Title: LOC100776765, DUF642 domain-containing protein, Glycine max

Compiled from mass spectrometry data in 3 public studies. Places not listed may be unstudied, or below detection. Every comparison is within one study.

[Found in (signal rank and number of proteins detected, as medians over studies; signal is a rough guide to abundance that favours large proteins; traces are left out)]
* leaf; no. 1000 of 4500 (2 studies, 650 to 1400)
* root; no. 1700 of 5500 (1 study)

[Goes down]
* low phosphate vs high phosphate — first trifoliate leaves of soybean (Williams 82) seedlings grown hydroponically — 1.7-fold (n=3)
* flooding (2 days) vs non-flooded, in wild type — roots including hypocotyl of 4-day-old soybean seedlings, cultivar Enrei — 2.6-fold (n=3)
* flooding (2 days) vs non-flooded, in mutant line — roots including hypocotyl of 4-day-old soybean seedlings, flooding-tolerant mutant line — 2.1-fold (n=3)